== MRPS11 – Small ribosomal subunit protein uS11m, Bos taurus ==

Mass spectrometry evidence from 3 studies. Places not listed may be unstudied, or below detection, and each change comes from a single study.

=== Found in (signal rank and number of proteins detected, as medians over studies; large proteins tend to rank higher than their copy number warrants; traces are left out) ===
* myoblasts — no. 2500 of 4800 (1 study)
* kidney — no. 2800 of 5200 (1 study)

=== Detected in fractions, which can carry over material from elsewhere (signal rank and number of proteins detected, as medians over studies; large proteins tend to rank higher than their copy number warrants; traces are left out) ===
* heart, mitochondria — no. 870 of 3500 (1 study)